# Abhydrolase domain containing 16A (ABHD16A) in Chlorocebus sabaeus [A0A0D9R8E3]

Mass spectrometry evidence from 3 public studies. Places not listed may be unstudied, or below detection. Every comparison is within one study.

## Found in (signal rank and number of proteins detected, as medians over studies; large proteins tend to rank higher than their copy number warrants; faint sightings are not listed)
* Vero E6 cells (Chlorocebus sabaeus with Severe acute respiratory syndrome coronavirus 2)  rank 2600 of 5300 (2 studies, 2000 to 3100)
* COS-7 cells  rank 3300 of 7900 (1 study)
* Vero E6 cells  rank 3300 of 6100 (1 study)